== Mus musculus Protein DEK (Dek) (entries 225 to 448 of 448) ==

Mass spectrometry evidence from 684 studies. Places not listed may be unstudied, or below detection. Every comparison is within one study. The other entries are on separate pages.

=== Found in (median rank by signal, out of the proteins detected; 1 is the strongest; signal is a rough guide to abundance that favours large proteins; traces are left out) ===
- sublingual gland | #1500 of 3900 (1 study)
- colonic mucus | #960 of 1500 (1 study)
- colon absorptive progenitor cells | #1000 of 1600 (1 study)
- intestinal crypts | #1500 of 3800 (2 studies, 710 to 2400)
- testis | #2200 of 7200 (5 studies, 690 to 2300)
- midbrain | #1800 of 5100 (1 study)
- cecum | #1700 of 4200 (1 study)
- colon enterocytes | #1000 of 1500 (1 study)
- embryo | #1900 of 5400 (2 studies, 600 to 3200)
- liver | #1900 of 5200 (72 studies, middle half 1500 to 2200)
- right atrium | #2000 of 5500 (2 studies, 1300 to 2600)
- Y1 cells | #1500 of 3400 (1 study)
- pancreas | #2300 of 7400 (2 studies, 2100 to 2500)
- dentate gyrus | #1800 of 4700 (1 study)
- sciatic nerve | #2200 of 6700 (4 studies, 1700 to 2400)
- muscle | #1600 of 3500 (2 studies, 1400 to 1800)
- alveolar macrophages | #1700 of 4000 (1 study)
- dorsal root ganglion | #2400 of 7900 (3 studies, 1800 to 2600)
- submandibular gland | #1700 of 3900 (1 study)
- granulosa cells | #1500 of 3200 (1 study)
- left ventricle | #1900 of 4900 (4 studies, 1500 to 2200)
- aorta | #1800 of 4400 (3 studies, 1100 to 2200)
- bone marrow-derived dendritic cells (Mus musculus with Murine coronavirus) | #1400 of 2600 (1 study)
- kidney (Mus musculus with Mouse kidney parvovirus) | #1300 of 2100 (1 study)
- circle of Willis | #1800 of 4000 (1 study)
- epididymal white adipose tissue | #2100 of 5500 (4 studies, 1200 to 4200)
- subcutaneous white adipose tissue | #2200 of 6100 (3 studies, 1700 to 2900)
- left atrium | #2100 of 5300 (2 studies, 1300 to 2800)
- cultured hippocampal neurons | #1900 of 4400 (1 study)
- TtT/GF cells | #1300 of 2000 (1 study)
- forepaw | #1700 of 3500 (1 study)
- corpus callosum | #2100 of 5100 (2 studies, 1500 to 2700)
- ear dermis | #1300 of 2000 (1 study)
- calvarial osteoblasts | #2100 of 4800 (1 study)
- thalamus | #2800 of 8800 (1 study)
- frontal cortex | #2200 of 5400 (2 studies, 1500 to 2900)
- C2C12 myotubes | #2200 of 5400 (2 studies, 1700 to 2700)
- muscle-tendon junction | #1800 of 3400 (1 study)
- heart | #2000 of 4500 (22 studies, middle half 1600 to 2300)
- back skin | #1800 of 3600 (1 study)
- cortical astrocytes | #2500 of 6500 (1 study)
- superior mesenteric artery | #1500 of 2400 (1 study)
- brain | #2300 of 5600 (33 studies, middle half 1900 to 2600)
- 2-cell embryo | #1500 of 2200 (1 study)
- cardiac endothelial cells | #1400 of 2100 (1 study)
- iKras PDAC cells | #2200 of 5100 (1 study)
- 1-cell embryo | #1600 of 2500 (1 study)
- soleus muscle | #2200 of 4800 (3 studies, 1900 to 2500)
- 3T3-L1 adipocytes | #1700 of 3000 (1 study)
- skeletal muscle | #1900 of 3800 (8 studies, middle half 1600 to 2300)
- nucleus accumbens | #2300 of 5400 (1 study)
- cerebral cortex | #2600 of 6300 (11 studies, middle half 2100 to 3000)
- brown adipose tissue | #2200 of 4700 (7 studies, 910 to 2800)
- late 1-cell embryo | #2400 of 5200 (2 studies, 1700 to 3000)
- heart left ventricle | #2200 of 4600 (4 studies, 1400 to 3200)
- hippocampal neurons | #2800 of 7300 (2 studies, 2600 to 3100)
- hypothalamus | #2700 of 6700 (4 studies, 2300 to 3300)
- MII oocytes | #2400 of 5200 (2 studies, 1800 to 3100)
- tendon | #2000 of 3600 (1 study)
- tibialis anterior muscle | #1900 of 3000 (1 study)
- saliva | #1800 of 2700 (1 study)
- aortic root | #1700 of 2400 (1 study)
- striatum | #2700 of 6100 (6 studies, 960 to 3300)
- visceral adipose tissue | #2800 of 6300 (2 studies, 2400 to 3100)
- spinal cord | #2000 of 3500 (3 studies, 2000 to 2400)
- hippocampus | #2500 of 5000 (26 studies, middle half 1900 to 2900)
- prefrontal cortex | #2700 of 5600 (4 studies, 2000 to 3800)
- subcutaneous adipose tissue | #3000 of 6200 (2 studies, 2100 to 3900)
- olfactory bulb | #2300 of 3600 (3 studies, 1900 to 2600)
- cortex | #2800 of 5400 (2 studies, 2600 to 3000)
- mini-oocytes | #3000 of 6000 (1 study)
- hippocampal graft (Homo sapiens with Mus musculus) | #3400 of 7600 (1 study)
- brainstem | #2800 of 5000 (2 studies, 2100 to 3500)
- pericytes | #3500 of 5000 (1 study)
- mammary xenograft tumor (Homo sapiens with Mus musculus) | #5000 of 8100 (1 study)

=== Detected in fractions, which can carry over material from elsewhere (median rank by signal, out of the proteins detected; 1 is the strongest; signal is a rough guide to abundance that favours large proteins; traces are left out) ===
- liver, pericentric heterochromatin | #64 of 2100 (1 study)
- embryonic stem cells, acid-extracted histones | #48 of 1200 (1 study)
- embryonic stem cells, nuclear extract | #110 of 3200 (2 studies, 75 to 140)
- MIN6 cells, extracellular vesicles | #76 of 1100 (1 study)
- retina outer nuclear layer, outer nuclear layer | #140 of 3200 (1 study)
- embryonic stem cells, mitotic chromosomes | #140 of 3100 (1 study)
- brain, pericentric heterochromatin | #140 of 2800 (1 study)
- embryonic stem cells, nucleus | #180 of 4200 (3 studies, 76 to 510)
- embryonic stem cells, chromatin | #160 of 3400 (6 studies, 59 to 280)
- early differentiated embryonic stem cells, chromatin | #280 of 4200 (1 study)
- forebrain excitatory neurons, nucleus | #220 of 2100 (1 study)
- epiblast stem cells, chromatin | #300 of 4000 (1 study)
- liver, nucleus | #270 of 2800 (1 study)
- bone marrow, membranes | #520 of 8500 (1 study)
- bone marrow, cytoplasm | #500 of 7300 (1 study)
- bone marrow neutrophils, neutrophil extracellular traps | #430 of 4600 (1 study)
- brain, RNA-bound proteins (XRNAX) | #170 of 670 (1 study)
- iKras PDAC cells, RNA-bound proteins (OOPS interface) | #300 of 2200 (1 study)
- leptotene/zygotene spermatocytes, chromatin | #280 of 1700 (1 study)
- pluripotent stem cells, chromatin | #500 of 5600 (1 study)
- brain microvessels, microvascular fragments | #650 of 9100 (1 study)
- gonadal white adipocytes, culture medium | #700 of 6900 (1 study)
- bone marrow neutrophils, neutrophil extracellular traps (Mus musculus with SFTS virus) | #570 of 4200 (1 study)
- small intestinal epithelial cells, membranes | #730 of 6400 (1 study)
- brain, nucleus | #570 of 3100 (1 study)
- induced regulatory T cells, cell surface | #550 of 2400 (1 study)
- embryonic fibroblasts, chromatin gradient fraction 4 | #530 of 1900 (1 study)
- lung, soluble fraction | #540 of 1900 (1 study)
- C2C12 cells, cytoplasm | #1000 of 6900 (1 study)
- hepatic stellate cells, membranes | #780 of 3900 (1 study)
- lung, insoluble fraction | #570 of 2000 (1 study)
- SCLC cells, extracellular vesicles | #620 of 2300 (1 study)
- C2C12 cells, nucleus | #1000 of 5800 (1 study)
- brown adipose tissue, mitochondria | #1000 of 4300 (1 study)
- lung, nuclear extract | #1300 of 7400 (1 study)
- pancreas, soluble fraction | #1100 of 4000 (1 study)
- heart left ventricle, soluble fraction | #1000 of 3800 (1 study)
- small intestinal epithelial cells, cytosol | #1200 of 4900 (1 study)
- liver, nuclear extract | #1400 of 6500 (1 study)
- kidney, nuclear extract | #1400 of 7200 (1 study)
- stem cells, chromatin | #1200 of 4600 (1 study)
- T-cell blasts, T-cell immunological synaptosomes | #980 of 3300 (1 study)
- liver, post-nuclear supernatant | #1100 of 3800 (1 study)
- MH-S cells, extracellular vesicles | #1200 of 4300 (1 study)
- mesothelial cells, cytosol | #1200 of 4200 (1 study)
- mesothelial cells, membranes | #1500 of 6000 (1 study)

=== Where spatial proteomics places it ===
- nucleus, including nuclear pore complex | cortical neurons
- nuclear chromatin | E14TG2a cells
- chromatin | E14TG2a cells

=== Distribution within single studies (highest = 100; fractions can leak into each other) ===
- blastocyst 100, 8-cell embryo 78, morula 78, 4-cell embryo 72, down to late 1-cell embryo 46
- liver pericentric heterochromatin 100, brain pericentric heterochromatin 47, liver nucleus 16, brain nucleus 2
- microglia 100, cultured microglia 13, BV-2 cells 11
- cerebellum 100, hippocampus 29, cerebral cortex 28
- large intestine 100, lung 100, bone marrow 94, spleen 94, down to skeletal muscle 36
- paw skin 100, sciatic nerve 45, dorsal root ganglion 38, dorsal spinal cord 28
- fractions of neural stem cells: nucleus 100, whole 17, cytosol 6
- cerebellum 100, olfactory bulb 48, septum 43, striatum 41, down to hippocampus 34
- fractions of 4T1 cells: 2800 g pellet 100, small extracellular vesicles 96, large extracellular vesicles 44, blebbisomes 39, down to motile vesicles 4

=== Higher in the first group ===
- blastocysts from C57BL/6J female x PWK/PhJ male mice, cultured in vitro from 8-cell embryos vs full-grown oocytes of C57BL/6J female mice | blastocyst vs full-grown oocyte | quantified only in Blastocyst (n=2)
- mouse embryonic stem cell-derived gastruloids | 120 h vs 0 h | 1.5-fold (n=3)
- kidney of adult mice | unilateral ureteral obstruction vs sham operation | 7.7-fold (n=5)
- liver of male C57BL/6 mice | CCl4 vs olive oil control | 1.4-fold (n=3)
- cultured primary mouse mast cells | IgE and IL-4 vs untreated | 1.6-fold (n=4)
- cultured primary mouse mast cells | IgE and IL-33 vs untreated | 1.6-fold (n=4)
- cultured primary mouse mast cells | IL-4 and IL-33 vs untreated | 1.5-fold (n=4)
- oocyte-like cells (mini-oocytes) induced in culture from mouse embryonic stem cells vs fully grown oocytes collected from ovaries of mice | 4F mini-oocytes (day 21) vs in vivo fully grown oocytes | 2-fold (n=3)
- oocyte-like cells (mini-oocytes) induced in culture from mouse embryonic stem cells vs fully grown oocytes collected from ovaries of mice | 8F mini-oocytes (day 21) vs in vivo fully grown oocytes | 2.1-fold (n=3)
- mouse NIH-3T3 fibroblasts | valinomycin with oleic acid vs valinomycin alone | 2.3-fold (n=3)
- right ventricle of mice | Pkp2 conditional knockout vs control | 1.5-fold (n=5)
- sorted male germ cells from mouse testis | round spermatids vs late diplotene spermatocytes | 1.9-fold (n=3)
- testes of adult mice | Mov10l1 conditional knockout vs littermate control | 1.6-fold (n=5)

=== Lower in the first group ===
- primary B cells from mouse lymph nodes, activated in culture | LPS + IL-4 stimulation vs naive | 2.3-fold (n=3)
- primary B cells from mouse lymph nodes | activated vs naive | 1.9-fold (n=3)
- CD19+ B cells sorted from lymph nodes of adult C57BL/6 mice | LPS and IL-4 (24 h) vs naive | 1.8-fold (n=3)
- B cells purified from lymph nodes of adult C57BL/6 mice | anti-CD40 + IL-4 (40 h) vs naive | 2.3-fold (n=3)
- B cells purified from lymph nodes of adult C57BL/6 mice | anti-IgM (40 h) vs naive | 1.6-fold (n=3)
- B cells purified from lymph nodes of adult C57BL/6 mice | anti-IgM + anti-CD40 (40 h) vs naive | 2-fold (n=3)
- B cells purified from lymph nodes of adult C57BL/6 mice | anti-IgM + anti-CD40 + IL-4 (40 h) vs naive | 2.5-fold (n=3)
- B cells purified from lymph nodes of adult C57BL/6 mice | anti-IgM + IL-4 (40 h) vs naive | 2.4-fold (n=3)
- sorted CD45-intermediate B220-intermediate IgM-negative pro- and pre-B cell precursors from bone marrow of mice | leukemia with heterozygous mutant IL7R vs control pro/pre-B cells | 1.6-fold (n=3)
- sorted CD45-intermediate B220-intermediate IgM-negative pro- and pre-B cell precursors from bone marrow of mice | leukemia with homozygous mutant IL7R vs control pro/pre-B cells | 1.6-fold (n=3)
- primary CD4+ T cells from mice transduced with an empty vector | CD3/CD28 activation for 24 h vs non-stimulated, empty vector | 1.5-fold (n=4)
- primary CD4+ T cells from mice transduced with an empty vector | CD3/CD28 activation for 48 h vs non-stimulated, empty vector | 2.3-fold (n=4)
- CD8+ T cells from wild-type mice | CD3/CD28 stimulation for 48 h vs not stimulated, Foxk1 knockout | 2.1-fold (n=4)
- cerebellar synaptosomes of postnatal day 14 mice | Cstb knockout vs wild type | 6.7-fold (n=5)
- mouse embryonic fibroblasts and early iPSC colonies during reprogramming with Yamanaka factors | day 3 vs day 0 of reprogramming, CYLD-deficient | 1.5-fold (n=3)
- cultured early preimplantation embryos of mice | cycloheximide (12 h) vs untreated (12 h) | 2.7-fold (n=2)
- heart of young mice | cardiac-specific Cox10 knockout vs wild type | 1.3-fold (n=5)
- inguinal white adipose tissue of adult male C57BL/6J mice | high-fat diet-induced obesity vs chow-fed control | 2-fold (n=5)
- kidney of C57BL/6J mice | 4 weeks vs 1 week of age | 1.7-fold (n=10)
- whole lenses of postnatal day 1 C57BL/6J mice vs whole lenses of embryonic day 15.5 C57BL/6J mice | postnatal day 1 vs embryonic day 15.5, wild type | 1.6-fold (n=3)
- liver of C57BL/6J mice | 4 weeks vs 1 week of age | 1.5-fold (n=10)
- quiescent primary lung fibroblasts from mice, grown to confluence in culture | 32 °C vs 37 °C, both in 350 mOsm/l medium | 1.4-fold (n=2)
- naive CD4+ T cells purified from spleens of mice | 24 h activation with anti-CD3/CD28 vs resting, young mice | 1.6-fold (n=3)
- neocortex lysate of CD-1 mice | P0 vs E17 | 1.7-fold (n=3)
- oocytes isolated from mouse ovaries | postnatal day 15 vs day 10 | 1.6-fold (n=6)
- primary hepatocytes isolated from liver of adult male C57BL/6NTac mice and 2D-cultured vs liver of adult male C57BL/6NTac mice | 24 h 2D culture of primary hepatocytes vs whole liver | 2.4-fold (n=8)
- primary myoblasts isolated from mouse gastrocnemius muscle and expanded in culture | ERK inhibitor (24 h) vs DMSO | 2-fold (n=3)
- retinas of young adult C57BL/6J mice raised in the dark until P28 then in cyclic light | rd10 retinal degeneration vs wild type | 2.3-fold (n=6)

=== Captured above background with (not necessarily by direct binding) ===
- BiCAP GFP-trap pull-downs of FAM134B1-Venus fragment complexes from C2C12 myotubes | doxycycline-induced V2 complementation vs no doxycycline | 4.3-fold (n=4)
- BiCAP GFP-trap pull-downs of FAM134B1-Venus fragment complexes from C2C12 myotubes | FAM134B1/FAM134B2 complex pull-down vs uninduced control | 5.8-fold (n=4)
- streptavidin pull-downs of EdU-labelled DNA-bound proteins from murine polyomavirus-infected C57 mouse embryonic fibroblasts | EdU pulse vs DMSO control, harvested immediately | 16-fold (n=5)
- streptavidin pull-downs of EdU-labelled DNA-bound proteins from murine polyomavirus-infected C57 mouse embryonic fibroblasts | EdU pulse-chase (2 h) vs DMSO control with 2 h chase | 12-fold (n=5)
- chromatin from ovaries of E14.5 C57BL/6 mouse embryos | FOXL2 antibody pull-down vs no-antibody control, E14.5 | quantified only in E14.5 FOXL2 (n=2)
- anti-FLAG pull-downs from nuclear extracts of mouse E14 embryonic stem cells | Mta3-FLAG pull-down vs untagged control pull-down | 2.1-fold (n=3, technical repeats)
- mitotic lysate pellet of metaphase-arrested mouse E14Tg2a embryonic stem cells | flow-sorted mitotic chromosomes vs mitotic lysate pellet | 13-fold (n=3)
- EU-RNA click-chemistry pull-downs from mouse embryonic stem cells | EU-labelled vs no-EU control, 6 h of NANOG degradation | quantified only in EU 6 h (n=3)
- RNA pull-downs from nuclear extract of mouse NSC-34 cells | Malat1 fragment 3 pull-down vs control RNA pull-down | 2.3-fold (n=2)
- RNA pull-downs from nuclear extract of mouse NSC-34 cells | Malat1 fragment 4 pull-down vs control RNA pull-down | 2.8-fold (n=2)

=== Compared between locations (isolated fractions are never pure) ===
- extracellular vesicles from mouse 4T1 breast cancer cells | MoVes vs small EVs | 22-fold lower (n=3)
- extracellular vesicles from mouse 4T1 breast cancer cells | MoVes vs large EVs | 13-fold lower (n=3)
- Mus musculus | brain capillary fraction vs whole brain lysate | 2.7-fold higher (n=4)
- Mus musculus | isolated brain endothelial cells vs full brain tissue | 3.1-fold higher (n=4)
- Mus musculus | cerebellum vs frontal cortex | 2.7-fold higher (n=8)
- Mus musculus | secretory progenitors and deep crypt secretory cells vs stem cells | 1.6-fold lower (n=3)
- Mus musculus | GFP-positive interneurons vs GFP-negative cells, both sham | 1.6-fold higher (n=6)
- Mus musculus | dentate gyrus granule cells vs CA pyramidal cells | 5.6-fold higher (n=2)
- fractions of E14 mouse embryonic stem cells | nuclear extract vs cytosolic fraction | quantified only in Nuclear extract (n=2)
- FACS-sorted cells from mouse embryonic stem cell-derived gastruloids | RFP-positive vs reporter-negative cells | 1.5-fold lower (n=3)
- Mus musculus | kidney vs brain | 1.5-fold higher (n=2)
- heart tissue of mice | left atrium vs left ventricle | 1.9-fold lower (n=3)
- Mus musculus liver | pericentric heterochromatin vs whole nuclei, liver | 6.6-fold higher (n=3)
- mouse neural stem cells | nucleus vs whole cell input | 5.9-fold higher (n=4)
- mouse neural stem cells | nucleus vs cytosol | 17-fold higher (n=4)
- Mus musculus | podocytes vs endothelial cells | 1.9-fold lower (n=5)
- Mus musculus | outer nuclear layer vs photoreceptor segments, in control mice | 11-fold higher (n=6)
- Mus musculus T-cell blasts | TIS vs parental cell lysate | 3.5-fold lower (n=3)
- Mus musculus T-cell blasts | exosomes vs parental cell lysate | 2.1-fold lower (n=3)
- Mus musculus T-cell blasts | TIS vs parental cell lysate | 2-fold lower (n=3)
- Mus musculus T-cell blasts | exosomes vs parental cell lysate | 6.4-fold lower (n=3)

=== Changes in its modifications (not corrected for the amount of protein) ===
- S247 and/or S248 phosphorylation (Q7TNV0): ULK1/ULK2 double knockout mouse embryonic fibroblasts | HBSS starvation (1 h) vs fed DMEM, in ULK1-re-expressing cells | 1.8-fold lower (n=5)
- S247 and/or S248 and/or S255 phosphorylation (Q7TNV0): quiescent primary lung fibroblasts from mice, grown to confluence in culture | 32 °C vs 37 °C, both in 350 mOsm/l medium | 1.4-fold lower (n=2)
- S248 phosphorylation (Q7TNV0): mouse Ba/F3 pro-B cells expressing JAK2 | JAK2 V617F vs wild-type JAK2, both untreated | 5.6-fold higher (n=4)
- S255 phosphorylation (Q7TNV0): hippocampus of adult male C57BL/6N mice | pilocarpine-induced status epilepticus vs mock treatment, both 4 h after, diazepam given to both | 1.5-fold higher (n=4)
- S311 phosphorylation (Q7TNV0): mouse embryonic stem cells (E14TG2a) differentiated towards epiblast-like cells | 72 h of epiblast-like cell induction vs untreated | 17-fold higher (n=4)
- S311 phosphorylation (Q7TNV0): quiescent primary lung fibroblasts from mice, grown to confluence in culture | 450 mOsm/l medium vs 350 mOsm/l control, both at 37 °C | 1.8-fold lower (n=2)
- S311 phosphorylation (Q7TNV0): quiescent primary lung fibroblasts from mice, grown to confluence in culture | 32 °C vs 37 °C, both in 350 mOsm/l medium | 1.5-fold lower (n=2)
- S312 phosphorylation (Q7TNV0): mouse Ba/F3 pro-B cells expressing JAK2 V617F | Ybx1 shRNA knockdown vs non-targeting shRNA | 3.5-fold higher (n=4)
- S312 phosphorylation (Q7TNV0): mouse embryonic stem cells (E14TG2a) differentiated towards epiblast-like cells | 72 h of epiblast-like cell induction vs untreated | 24-fold higher (n=4)
- S312 phosphorylation (Q7TNV0): quiescent primary lung fibroblasts from mice, grown to confluence in culture | 450 mOsm/l medium vs 350 mOsm/l control, both at 37 °C | 1.9-fold lower (n=2)
- S312 phosphorylation (Q7TNV0): quiescent primary lung fibroblasts from mice, grown to confluence in culture | 32 °C vs 37 °C, both in 350 mOsm/l medium | 1.6-fold lower (n=2)
- S33 phosphorylation (Q7TNV0): mouse 3T3-L1 adipocytes differentiated in culture | dexamethasone vs untreated, both insulin-stimulated | 1.8-fold higher (n=4)
- S33 phosphorylation (Q7TNV0): mouse Ba/F3 cells expressing FLT3-ITD with the insertion in the juxtamembrane domain | quizartinib (24 h) vs untreated | 2-fold higher (n=4)
- S55 phosphorylation (Q7TNV0): mouse 3T3-L1 adipocytes differentiated in culture | dexamethasone vs untreated, both insulin-stimulated | 2.4-fold higher (n=4)
- S55 phosphorylation (Q7TNV0): mouse 3T3-L1 adipocytes differentiated in culture | TNF vs untreated, both insulin-stimulated | 2.3-fold higher (n=4)
- S55 phosphorylation (Q7TNV0): mouse 3T3-L1 adipocytes differentiated in culture | antimycin A vs untreated, both insulin-stimulated | 1.9-fold higher (n=4)
- S55 phosphorylation (Q7TNV0): mouse 3T3-L1 adipocytes differentiated in culture | dexamethasone vs untreated, both unstimulated | 2.4-fold higher (n=4)
- S55 phosphorylation (Q7TNV0): mouse 3T3-L1 adipocytes differentiated in culture | TNF vs untreated, both unstimulated | 1.9-fold higher (n=4)
- S55 phosphorylation (Q7TNV0): mouse NIH3T3 cell clones stably expressing human Erk1 | day 3 vs day 1 after plating, wild-type Erk1 | 2.4-fold lower (n=3)